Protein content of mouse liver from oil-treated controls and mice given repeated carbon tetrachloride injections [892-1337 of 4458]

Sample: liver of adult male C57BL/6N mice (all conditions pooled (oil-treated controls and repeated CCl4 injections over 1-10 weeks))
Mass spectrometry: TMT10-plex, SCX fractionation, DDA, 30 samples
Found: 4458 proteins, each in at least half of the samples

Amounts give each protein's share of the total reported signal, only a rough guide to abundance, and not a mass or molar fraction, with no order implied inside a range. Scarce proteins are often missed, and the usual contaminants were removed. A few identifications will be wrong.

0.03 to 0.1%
NADPH-dependent 3-keto-steroid reductase Hsd3b5 (Hsd3b5)
Mitochondrial import inner membrane translocase subunit TIM44 (Timm44)

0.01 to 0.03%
APOBEC1 complementation factor (A1cf)
Kynurenine/alpha-aminoadipate aminotransferase, mitochondrial (Aadat)
ATP-binding cassette sub-family A member 6 (Abca6)
3-ketoacyl-CoA thiolase B, peroxisomal (Acaa1b)
Acyl-coenzyme A amino acid N-acyltransferase 1 (Acnat1)
Acetyl-coenzyme A thioesterase (Acot12)
Acyl-coenzyme A thioesterase 13 (Acot13)
Long-chain-fatty-acid--CoA ligase 4 (Acsl4)
Alpha-actinin-3 (Actn3)
Actin-related protein 2 (Actr2)
Aminoacylase-1 (Acy1)
Adenylosuccinate lyase (Adsl)
Adenylosuccinate synthetase isozyme 1 (Adss1)
Adenylosuccinate synthetase isozyme 2 (Adss2)
Aminoacyl tRNA synthase complex-interacting multifunctional protein 1 (Aimp1)
Aminoacyl tRNA synthase complex-interacting multifunctional protein 2 (Aimp2)
1,5-anhydro-D-fructose reductase (Akr1e2)
Aldehyde dehydrogenase family 3 member A2 (Aldh3a2)
Aminomethyltransferase, mitochondrial (Amt)
Acidic leucine-rich nuclear phosphoprotein 32 family member A (Anp32a)
Annexin A11 (Anxa11)
Annexin A3 (Anxa3)
Aldehyde oxidase 1 (Aox1)
AP-1 complex subunit mu-1 (Ap1m1)
AP-2 complex subunit alpha-1 (Ap2a1)
AP-3 complex subunit beta-1 (Ap3b1)
AP-3 complex subunit mu-1 (Ap3m1)
Apolipoprotein A-IV (Apoa4)
Beta-2-glycoprotein 1 (Apoh)
ADP-ribosylation factor 6 (Arf6)
ADP-ribosylation factor GTPase-activating protein 2 (Arfgap2)
Actin-related protein 2/3 complex subunit 1B (Arpc1b)
Actin-related protein 2/3 complex subunit 3 (Arpc3)
Actin-related protein 2/3 complex subunit 5 (Arpc5)
Outer mitochondrial transmembrane helix translocase (Atad1)
Ubiquitin-like modifier-activating enzyme ATG7 (Atg7)
Endoplasmic reticulum transmembrane helix translocase (Atp13a1)
Sodium/potassium-transporting ATPase subunit beta-3 (Atp1b3)
ATP synthase peripheral stalk subunit F6, mitochondrial (Atp5pf)
V-type proton ATPase subunit C 1 (Atp6v1c1)
Zinc-alpha-2-glycoprotein (Azgp1)
Bile acid-CoA:amino acid N-acyltransferase (Baat)
Biglycan (Bgn)
Biliverdin reductase A (Blvra)
Flavin reductase (NADPH) (Blvrb)
Basigin (Bsg)
eIF5-mimic protein 2 (Bzw1)
Complement component 1 Q subcomponent-binding protein, mitochondrial (C1qbp)
Complement component C8 alpha chain (C8a)
Carbonic anhydrase 5A, mitochondrial (Ca5a)
Macrophage-capping protein (Capg)
Calpain-1 catalytic subunit (Capn1)
F-actin-capping protein subunit alpha-1 (Capza1)
Calpastatin (Cast)
Chromobox protein homolog 3 (Cbx3)
Platelet glycoprotein 4 (Cd36)
Hsp90 co-chaperone Cdc37 (Cdc37)
Cell division control protein 42 homolog (Cdc42)
Cadherin-2 (Cdh2)
CDK5 regulatory subunit-associated protein 3 (Cdk5rap3)
Carboxylesterase 3B (Ces3b)
Complement factor B (Cfb)
Cofilin-2 (Cfl2)
Cingulin (Cgn)
MICOS complex subunit Mic19 (Chchd3)
Chromodomain-helicase-DNA-binding protein 4 (Chd4)
CDGSH iron-sulfur domain-containing protein 1 (Cisd1)
Creatine kinase S-type, mitochondrial (Ckmt2)
Clathrin interactor 1 (Clint1)
Clusterin (Clu)
Carboxymethylenebutenolidase homolog (Cmbl)
UMP-CMP kinase (Cmpk1)
CCHC-type zinc finger nucleic acid binding protein (Cnbp)
Calponin-3 (Cnn3)
Bifunctional coenzyme A synthase (Coasy)
Cordon-bleu protein-like 1 (Cobll1)
Collagen alpha-2(VI) chain (Col6a2)
COP9 signalosome complex subunit 3 (Cops3)
COP9 signalosome complex subunit 4 (Cops4)
NADPH-dependent 3-demethoxyubiquinone 3-hydroxylase, mitochondrial (Coq7)
Ubiquinone biosynthesis protein COQ9, mitochondrial (Coq9)
Coronin-1A (Coro1a)
Coronin-1B (Coro1b)
Coactosin-like protein (Cotl1)
Cytochrome c oxidase subunit 5A, mitochondrial (Cox5a)
Cytochrome c oxidase subunit 5B, mitochondrial (Cox5b)
Cytochrome c oxidase subunit 6C (Cox6c)
Carboxypeptidase Q (Cpq)
Protein disulfide isomerase Creld2 (Creld2)
Crk-like protein (Crkl)
Quinone oxidoreductase-like protein 2 (Cryzl2)
Tyrosine-protein kinase CSK (Csk)
Dipeptidyl peptidase 1 (Ctsc)
Pro-cathepsin H (Ctsh)
Cathepsin S (Ctss)
Src substrate cortactin (Cttn)
Cullin-1 (Cul1)
Coxsackievirus and adenovirus receptor homolog (Cxadr)
Cytochrome b5 (Cyb5a)
Cytochrome b5 type B (Cyb5b)
Cytochrome c1, heme protein, mitochondrial (Cyc1)
Cytochrome P450 2A5 (Cyp2a5)
Cytochrome P450 2C50 (Cyp2c50)
Cytochrome P450 2J5 (Cyp2j5)
Cytochrome P450 4V2 (Cyp4v2)
m7GpppX diphosphatase (Dcps)
Dynactin subunit 1 (Dctn1)
Dynactin subunit 2 (Dctn2)
Aromatic-L-amino-acid decarboxylase (Ddc)
D-dopachrome decarboxylase (Ddt)
ATP-dependent RNA helicase DDX19A (Ddx19a)
Nucleolar RNA helicase 2 (Ddx21)
Probable ATP-dependent RNA helicase DDX46 (Ddx46)
Probable ATP-dependent RNA helicase DDX6 (Ddx6)
Peroxisomal 2,4-dienoyl-CoA reductase [(3E)-enoyl-CoA-producing] (Decr2)
Density-regulated protein (Denr)
Deoxyribose-phosphate aldolase (Dera)
Trans-1,2-dihydrobenzene-1,2-diol dehydrogenase (Dhdh)
2-oxoadipate dehydrogenase complex component E1 (Dhtkd1)
ATP-dependent RNA helicase DHX15 (Dhx15)
Protein diaphanous homolog 1 (Diaph1)
DnaJ homolog subfamily A member 1 (Dnaja1)
DnaJ homolog subfamily A member 3, mitochondrial (Dnaja3)
DnaJ homolog subfamily B member 11 (Dnajb11)
DnaJ homolog subfamily C member 11 (Dnajc11)
Developmentally-regulated GTP-binding protein 1 (Drg1)
Desmoglein-2 (Dsg2)
Destrin (Dstn)
Enoyl-CoA hydratase domain-containing protein 2, mitochondrial (Echdc2)
Enoyl-CoA hydratase domain-containing protein 3, mitochondrial (Echdc3)
Proteasome adapter and scaffold protein ECM29 (Ecpas)
Selenocysteine-specific elongation factor (Eefsec)
EF-hand domain-containing protein D2 (Efhd2)
EH domain-containing protein 1 (Ehd1)
EH domain-containing protein 4 (Ehd4)
Eukaryotic translation initiation factor 2A (Eif2a)
Eukaryotic translation initiation factor 3 subunit I (Eif3i)
Eukaryotic translation initiation factor 3 subunit J-A (Eif3j1/Eif3j2)
Eukaryotic initiation factor 4A-II (Eif4a2)
Eukaryotic translation initiation factor 4B (Eif4b)
Elongin-B (Elob)
Beta-enolase (Eno3)
Protein 4.1 (Epb41)
Band 4.1-like protein 2 (Epb41l2)
Epidermal growth factor receptor kinase substrate 8-like protein 2 (Eps8l2)
Erlin-2 (Erlin2)
Endoplasmic reticulum resident protein 29 (Erp29)
Endoplasmic reticulum resident protein 44 (Erp44)
Extended synaptotagmin-1 (Esyt1)
Persulfide dioxygenase ETHE1, mitochondrial (Ethe1)
Prothrombin (F2)
Fatty acid-binding protein, adipocyte (Fabp4)
Protein FAM98B (Fam98b)
Phenylalanine--tRNA ligase alpha subunit (Farsa)
FGGY carbohydrate kinase domain-containing protein (Fggy)
Peptidyl-prolyl cis-trans isomerase FKBP8 (Fkbp8)
FAD synthase (Flad1)
Protein flightless-1 homolog (Flii)
Filamin-C (Flnc)
Fibronectin type-III domain-containing protein 3A (Fndc3a)
RNA-binding protein FUS (Fus)
Ras GTPase-activating protein-binding protein 1 (G3bp1)
Glucose-6-phosphate 1-dehydrogenase X (G6pdx)
UDP-glucose 4-epimerase (Gale)
Galactokinase (Galk1)
Glutamine amidotransferase-like class 1 domain-containing protein 3, mitochondrial (Gatd3)
Lysosomal acid glucosylceramidase (Gba1)
Glutamate--cysteine ligase regulatory subunit (Gclm)
Glycine cleavage system H protein, mitochondrial (Gcsh)
Rab GDP dissociation inhibitor alpha (Gdi1)
Elongation factor G, mitochondrial (Gfm1)
Glutamine--fructose-6-phosphate aminotransferase [isomerizing] 1 (Gfpt1)
Glutaredoxin-related protein 5, mitochondrial (Glrx5)
Glycerate kinase (Glyctk)
Glucosamine 6-phosphate N-acetyltransferase (Gnpnat1)
Golgi reassembly-stacking protein 2 (Gorasp2)
Glycerol-3-phosphate acyltransferase 1, mitochondrial (Gpam)
Glycerol-3-phosphate dehydrogenase 1-like protein (Gpd1l)
Gephyrin (Gphn)
Phospholipid hydroperoxide glutathione peroxidase GPX4 (Gpx4)
Gasdermin-D (Gsdmd)
Glutathione reductase, mitochondrial (Gsr)
Glutathione S-transferase A1 (Gsta1)
Glutathione S-transferase Mu 5 (Gstm5)
Glutathione S-transferase theta-3 (Gstt3)
Histone H3.2 (H3c2)
Very-long-chain (3R)-3-hydroxyacyl-CoA dehydratase 3 (Hacd3)
Histidine--tRNA ligase, cytoplasmic (Hars1)
Adenosine 5'-monophosphoramidase HINT2 (Hint2)
High mobility group protein B1 (Hmgb1)
Histamine N-methyltransferase (Hnmt)
Heterogeneous nuclear ribonucleoprotein A/B (Hnrnpab)
Heterogeneous nuclear ribonucleoproteins C1/C2 (Hnrnpc)
Hypoxanthine-guanine phosphoribosyltransferase (Hprt1)
Histidine-rich glycoprotein (Hrg)
Estradiol 17-beta-dehydrogenase 2 (Hsd17b2)
17-beta-hydroxysteroid dehydrogenase type 6 (Hsd17b6)
(3R)-3-hydroxyacyl-CoA dehydrogenase (Hsd17b8)
Heat shock 70 kDa protein 1B (Hspa1b/Hspa1a)
Heat shock 70 kDa protein 4L (Hspa4l)
Hydroxylysine kinase (Hykk)
Isocitrate dehydrogenase [NAD] subunit gamma 1, mitochondrial (Idh3g)
Isopentenyl-diphosphate Delta-isomerase 1 (Idi1)
Immunoglobulin heavy constant gamma 2B (Ighg2b)
Immunoglobulin kappa constant (Igkc)
Scaffold protein ILK (Ilk)
Inosine-5'-monophosphate dehydrogenase 2 (Impdh2)
Importin-7 (Ipo7)
Isochorismatase domain-containing protein 1 (Isoc1)
Integrin alpha-1 (Itga1)
Inter-alpha-trypsin inhibitor heavy chain H1 (Itih1)
Inosine triphosphate pyrophosphatase (Itpa)
Iodotyrosine deiodinase 1 (Iyd)
Kynureninase (Kynu)
L-2-hydroxyglutarate dehydrogenase, mitochondrial (L2hgdh)
Serine beta-lactamase-like protein LACTB, mitochondrial (Lactb)
Laminin subunit gamma-1 (Lamc1)
Lysosome-associated membrane glycoprotein 1 (Lamp1)
La-related protein 1 (Larp1)
LIM domain-binding protein 3 (Ldb3)
L-lactate dehydrogenase B chain (Ldhb)
Galectin-9 (Lgals9)
Legumain (Lgmn)
Lamin-B2 (Lmnb2)
Lipoma-preferred partner homolog (Lpp)
Leucine-rich repeat-containing protein 59 (Lrrc59)
Lactotransferrin (Ltf)
Acyl-protein thioesterase 1 (Lypla1)
Mitogen-activated protein kinase 1 (Mapk1)
S-adenosylmethionine synthase isoform type-2 (Mat2a)
Matrin-3 (Matr3)
Mitochondrial antiviral-signaling protein (Mavs)
Enoyl-[acyl-carrier-protein] reductase, mitochondrial (Mecr)
Methionine aminopeptidase 1 (Metap1)
Methyltransferase-like 26 (Mettl26)
Malonyl-CoA decarboxylase, mitochondrial (Mlycd)
Molybdenum cofactor biosynthesis protein 1 (Mocs1)
Mannosyl-oligosaccharide glucosidase (Mogs)
Putative helicase MOV-10 (Mov10)
Large ribosomal subunit protein mL37 (Mrpl37)
S-methyl-5'-thioadenosine phosphorylase (Mtap)
Protein LYRIC (Mtdh)
Myb-binding protein 1A (Mybbp1a)
Myosin-14 (Myh14)
Myosin-8 (Myh8)
Unconventional myosin-VI (Myo6)
Myomesin-1 (Myom1)
N-alpha-acetyltransferase 15, NatA auxiliary subunit (Naa15)
N-acetylglutamate synthase, mitochondrial (Nags)
Nucleosome assembly protein 1-like 1 (Nap1l1)
Nucleosome assembly protein 1-like 4 (Nap1l4)
Alpha-soluble NSF attachment protein (Napa)
N-acetyltransferase family 8 member 2 (Nat8f2)
ATP-dependent (S)-NAD(P)H-hydrate dehydratase (Naxd)
NAD(P)H-hydrate epimerase (Naxe)
Nck-associated protein 1 (Nckap1)
NADH dehydrogenase [ubiquinone] 1 alpha subcomplex subunit 12 (Ndufa12)
NADH dehydrogenase [ubiquinone] 1 alpha subcomplex subunit 13 (Ndufa13)
NADH dehydrogenase [ubiquinone] 1 alpha subcomplex subunit 3 (Ndufa3)
Cytochrome c oxidase subunit NDUFA4 (Ndufa4)
NADH dehydrogenase [ubiquinone] 1 beta subcomplex subunit 5, mitochondrial (Ndufb5)
NADH dehydrogenase [ubiquinone] iron-sulfur protein 4, mitochondrial (Ndufs4)
NADH dehydrogenase [ubiquinone] iron-sulfur protein 5 (Ndufs5)
NADH dehydrogenase [ubiquinone] iron-sulfur protein 7, mitochondrial (Ndufs7)
NADH dehydrogenase [ubiquinone] iron-sulfur protein 8, mitochondrial (Ndufs8)
Nucleoside diphosphate kinase A (Nme1)
Glycylpeptide N-tetradecanoyltransferase 1 (Nmt1)
Non-POU domain-containing octamer-binding protein (Nono)
Nucleolar protein 58 (Nop58)
Nuclear protein localization protein 4 homolog (Nploc4)
Nardilysin (Nrdc)
Sterol-4-alpha-carboxylate 3-dehydrogenase, decarboxylating (Nsdhl)
RNA cytosine C(5)-methyltransferase NSUN2 (Nsun2)
Cytosolic 5'-nucleotidase 3A (Nt5c3a)
Nucleobindin-1 (Nucb1)
Nuclear migration protein nudC (Nudc)
Peroxisomal coenzyme A diphosphatase NUDT7 (Nudt7)
Nuclear mitotic apparatus protein 1 (Numa1)
Obg-like ATPase 1 (Ola1)
Ig alpha chain C region (P01878)
Alpha-parvin (Parva)
Prenylcysteine oxidase 1 (Pcyox1)
Ethanolamine-phosphate cytidylyltransferase (Pcyt2)
PDZ and LIM domain protein 1 (Pdlim1)
Pyridoxal-dependent decarboxylase domain-containing protein 1 (Pdxdc1)
Pyridoxal kinase (Pdxk)
Na(+)/H(+) exchange regulatory cofactor NHE-RF3 (Pdzk1)
Xaa-Pro dipeptidase (Pepd)
Peroxisomal targeting signal 1 receptor (Pex5)
ATP-dependent 6-phosphofructokinase, liver type (Pfkl)
ATP-dependent 6-phosphofructokinase, muscle type (Pfkm)
6-phosphogluconolactonase (Pgls)
Phosphoacetylglucosamine mutase (Pgm3)
Glycerol-3-phosphate phosphatase (Pgp)
Phytanoyl-CoA dioxygenase, peroxisomal (Phyh)
Phosphatidylinositol-binding clathrin assembly protein (Picalm)
Polymeric immunoglobulin receptor (Pigr)
Phosphatidylinositol transfer protein alpha isoform (Pitpna)
Phosphatidylinositol transfer protein beta isoform (Pitpnb)
Presequence protease, mitochondrial (Pitrm1)
Phospholipase A-2-activating protein (Plaa)
Pyridoxal phosphate homeostasis protein (Plpbp)
Mitochondrial-processing peptidase subunit beta (Pmpcb)
Polyribonucleotide nucleotidyltransferase 1, mitochondrial (Pnpt1)
Inorganic pyrophosphatase 2, mitochondrial (Ppa2)
Serine/threonine-protein phosphatase 5 (Ppp5c)
5'-AMP-activated protein kinase catalytic subunit alpha-2 (Prkaa2)
cAMP-dependent protein kinase catalytic subunit alpha (Prkaca)
5'-AMP-activated protein kinase subunit gamma-1 (Prkag1)
cAMP-dependent protein kinase type I-alpha regulatory subunit (Prkar1a)
cAMP-dependent protein kinase type II-alpha regulatory subunit (Prkar2a)
Pre-mRNA-processing factor 19 (Prpf19)
Protein PRRC1 (Prrc1)
Peroxiredoxin-like 2A (Prxl2a)
Prosaposin (Psap)
Proteasome subunit alpha type-3 (Psma3)
Proteasome subunit beta type-1 (Psmb1)
Proteasome subunit beta type-5 (Psmb5)
Proteasome subunit beta type-6 (Psmb6)
Proteasome subunit beta type-8 (Psmb8)
26S proteasome non-ATPase regulatory subunit 14 (Psmd14)
26S proteasome non-ATPase regulatory subunit 5 (Psmd5)
26S proteasome non-ATPase regulatory subunit 7 (Psmd7)
Proteasome activator complex subunit 2 (Psme2)
Small ribosomal subunit protein mS39 (Ptcd3)
N-acetyltaurine hydrolase (Pter)
Prostaglandin reductase 2 (Ptgr2)
Prostaglandin reductase-3 (Ptgr3)
Tyrosine-protein phosphatase non-receptor type 6 (Ptpn6)
Poly(U)-binding-splicing factor PUF60 (Puf60)
Ras-related protein Rab-11B (Rab11b/Rab11a)
Ras-related protein Rab-14 (Rab14)
Ras-related protein Rab-2A (Rab2a)
Ras-related protein Rab-6A (Rab6a/Rab6b)
Geranylgeranyl transferase type-2 subunit alpha (Rabggta)
Ras-related C3 botulinum toxin substrate 1 (Rac1/Rac3)
UV excision repair protein RAD23 homolog B (Rad23b)
Ankycorbin (Rai14)
E3 SUMO-protein ligase RanBP2 (Ranbp2)
Histone-binding protein RBBP4 (Rbbp4)
Rho-related GTP-binding protein RhoG (Rhog)
Antiviral innate immune response receptor RIG-I (Rigi)
Regulator of microtubule dynamics protein 2 (Rmdn2)
Regulator of microtubule dynamics protein 3 (Rmdn3)
Large ribosomal subunit protein uL5 (Rpl11)
Large ribosomal subunit protein uL11 (Rpl12)
Large ribosomal subunit protein eL14 (Rpl14)
Large ribosomal subunit protein eL15 (Rpl15)
Large ribosomal subunit protein uL24 (Rpl26)
Large ribosomal subunit protein eL28 (Rpl28)
Large ribosomal subunit protein eL32 (Rpl32)
Large ribosomal subunit protein uL29 (Rpl35)
Large ribosomal subunit protein uL6 (Rpl9)
Large ribosomal subunit protein P2 (Rplp2)
Small ribosomal subunit protein eS10 (Rps10)
Small ribosomal subunit protein uS15 (Rps13)
Small ribosomal subunit protein uS8 (Rps15a)
Small ribosomal subunit protein uS9 (Rps16)
Small ribosomal subunit protein eS25 (Rps25)
Small ribosomal subunit protein eS27-like (Rps27l)
Small ribosomal subunit protein uS7 (Rps5)
Ras suppressor protein 1 (Rsu1)
Reticulon-4 (Rtn4)
RNA transcription, translation and transport factor protein (RTRAF)
RuvB-like 1 (Ruvbl1)
RuvB-like 2 (Ruvbl2)
Phosphatidylinositol-3-phosphatase SAC1 (Sacm1l)
Sorting and assembly machinery component 50 homolog (Samm50)
Ribosome maturation protein SBDS (Sbds)
Retinoid-inducible serine carboxypeptidase (Scpep1)
Secernin-2 (Scrn2)
Protein SEC13 homolog (Sec13)
Protein transport protein Sec23B (Sec23b)
SEC23-interacting protein (Sec23ip)
Protein transport protein Sec61 subunit alpha isoform 1 (Sec61a1)
Selenium-binding protein 2 (Selenbp2)
Selenoprotein F (Selenof)
Septin-11 (Septin11)
Septin-2 (Septin2)
Septin-7 (Septin7)
Septin-9 (Septin9)
Alpha-1-antitrypsin 1-1 (Serpina1a/Serpina1c)
Serine protease inhibitor A3N (Serpina3n)
Leukocyte elastase inhibitor A (Serpinb1a)
Serpin H1 (Serpinh1)
Splicing factor 3A subunit 1 (Sf3a1)
Sphingosine-1-phosphate lyase 1 (Sgpl1)
Adapter Sh3bgrl (Sh3bgrl)
Tricarboxylate transport protein, mitochondrial (Slc25a1)
Mitochondrial dicarboxylate carrier (Slc25a10)
Electrogenic aspartate/glutamate antiporter SLC25A12, mitochondrial (Slc25a12)
Mitochondrial glutamate carrier 1 (Slc25a22)
ADP/ATP translocase 1 (Slc25a4)
Band 3 anion transport protein (Slc4a1)
Structural maintenance of chromosomes protein 1A (Smc1a)
Small nuclear ribonucleoprotein Sm D2 (Snrpd2)
Sorting nexin-6 (Snx6)
Sorbin and SH3 domain-containing protein 2 (Sorbs2)
Signal peptidase complex subunit 2 (Spcs2)
Sorcin (Sri)
Sarcalumenin (Srl)
Lupus La protein homolog (Ssb)
Translocon-associated protein subunit alpha (Ssr1)
Metalloreductase STEAP4 (Steap4)
Stomatin-like protein 2, mitochondrial (Stoml2)
Succinate--CoA ligase [ADP/GDP-forming] subunit alpha, mitochondrial (Suclg1)
Protein SGT1 homolog (Sugt1)
Sulfotransferase 1 family member D1 (Sult1d1)
Tubulin-folding cofactor B (Tbcb)
Transducin beta-like protein 2 (Tbl2)
Transforming growth factor-beta-induced protein ig-h3 (Tgfbi)
Thrombospondin-1 (Thbs1)
Thyroid hormone-inducible hepatic protein (Thrsp)
Mitochondrial import inner membrane translocase subunit Tim13 (Timm13)
Tight junction protein 2 (Tjp2)
Delta(14)-sterol reductase TM7SF2 (Tm7sf2)
Transmembrane protein 214 (Tmem214)
Lamina-associated polypeptide 2, isoforms alpha/zeta (Tmpo)
Transportin-1 (Tnpo1)
Mitochondrial import receptor subunit TOM40 homolog (Tomm40)
Tumor protein D54 (Tpd52l2)
Tropomyosin alpha-1 chain (Tpm1)
Thiopurine S-methyltransferase (Tpmt)
Nucleoprotein TPR (Tpr)
Transthyretin (Ttr)
Twinfilin-1 (Twf1)
Thioredoxin reductase 2, mitochondrial (Txnrd2)
SUMO-activating enzyme subunit 2 (Uba2)
Ubiquitin-conjugating enzyme E2 N (Ube2n)
Ubiquitin-conjugating enzyme E2 variant 2 (Ube2v2)
UDP-glucuronosyltransferase 1A6 (Ugt1a6)
UDP-glucuronosyltransferase 2A3 (Ugt2a3)
Cytochrome b-c1 complex subunit Rieske, mitochondrial (Uqcrfs1)
5-hydroxyisourate hydrolase (Urah)
Ubiquitin carboxyl-terminal hydrolase 4 (Usp4)
Vesicle-associated membrane protein-associated protein B (Vapb)
Intermembrane lipid transfer protein VPS13C (Vps13c)
Vacuolar protein sorting-associated protein 26A (Vps26a)
Vitronectin (Vtn)
Exportin-1 (Xpo1)
Exportin-7 (Xpo7)
Y-box-binding protein 1 (Ybx1)
Synaptobrevin homolog YKT6 (Ykt6)
Zinc finger CCCH domain-containing protein 15 (Zc3h15)